## nuoB – NADH-quinone oxidoreductase subunit B, Helicobacter pylori

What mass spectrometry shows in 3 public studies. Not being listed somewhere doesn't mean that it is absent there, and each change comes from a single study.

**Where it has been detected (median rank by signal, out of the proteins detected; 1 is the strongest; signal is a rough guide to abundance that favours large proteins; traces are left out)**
cultured cells — no. 410 of 1100 (3 studies, 320 to 520)

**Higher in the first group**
trypsin shaving vs no trypsin, 10 min, unfixed cells — shaving supernatant of live Helicobacter pylori strain J99 cells — 8.7× (n=4)
trypsin shaving vs no trypsin, 20 min, unfixed cells — shaving supernatant of live Helicobacter pylori strain J99 cells — 7.9× (n=4)
trypsin shaving vs no trypsin, 10 min, PFA-fixed cells — shaving supernatant of live Helicobacter pylori strain J99 cells — 1.6× (n=4)
trypsin shaving vs no trypsin, 20 min, PFA-fixed cells — shaving supernatant of live Helicobacter pylori strain J99 cells — 2.9× (n=4)
trypsin shaving vs no trypsin, 30 min, PFA-fixed cells — shaving supernatant of live Helicobacter pylori strain J99 cells — 3× (n=4)